**Chlamydomonas reinhardtii CHLRE_06g310750v5 Coatomer subunit gamma**

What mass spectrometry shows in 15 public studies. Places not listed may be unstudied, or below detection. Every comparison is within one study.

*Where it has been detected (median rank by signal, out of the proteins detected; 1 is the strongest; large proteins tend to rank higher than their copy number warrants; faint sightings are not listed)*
- cultured cells; no. 560 of 2600 (13 studies, middle half 390 to 750)

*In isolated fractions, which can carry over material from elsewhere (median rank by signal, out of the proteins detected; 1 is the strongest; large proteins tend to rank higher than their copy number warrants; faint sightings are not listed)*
- cultured cells, membranes; no. 100 of 1800 (1 study)
- cultured cells, thylakoids; no. 490 of 2200 (1 study)